Title: Tb927.10.840 (Flagellum attachment zone protein 6) in Trypanosoma brucei

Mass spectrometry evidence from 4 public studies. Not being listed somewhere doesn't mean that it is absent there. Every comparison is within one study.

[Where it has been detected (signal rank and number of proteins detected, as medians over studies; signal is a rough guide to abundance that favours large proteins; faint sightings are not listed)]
* bloodstream form  rank 380 of 3900 (1 study)
* cultured cells  rank 990 of 3600 (3 studies, 960 to 1100)

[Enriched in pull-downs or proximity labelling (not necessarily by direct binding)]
* streptavidin pull-downs from Trypanosoma brucei bloodstream forms | CARP3-BirA* proximity labelling vs control | quantified only in CARP3-BirA* (n=3)